## TM9SF2 – Transmembrane 9 superfamily member, Bos taurus [F1N672]

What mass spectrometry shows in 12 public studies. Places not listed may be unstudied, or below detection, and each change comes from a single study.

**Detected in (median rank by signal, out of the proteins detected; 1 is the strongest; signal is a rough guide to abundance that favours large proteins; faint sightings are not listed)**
granulosa cells: #410 of 4100 (1 study)
myoblasts: #590 of 4800 (1 study)
cumulus cells: #450 of 2100 (1 study)
peripheral blood lymphocytes: #540 of 1900 (1 study)
rumen epithelium: #950 of 3000 (1 study)
blastocyst: #1100 of 2300 (1 study)
MDBK cells: #1200 of 3100 (1 study)
MDBK cells (Bos taurus with Caprine alphaherpesvirus 1): #1300 of 3100 (1 study)
anterior pituitary: #1600 of 3800 (1 study)
testis: #2500 of 4400 (1 study)
kidney: #3400 of 5200 (1 study)

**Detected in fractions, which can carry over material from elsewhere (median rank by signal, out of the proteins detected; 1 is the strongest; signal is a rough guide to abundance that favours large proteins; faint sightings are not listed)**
BL20 cells, extracellular vesicles (Bos taurus with Theileria annulata): #240 of 810 (1 study)
rod outer segments, membranes: #600 of 2900 (1 study)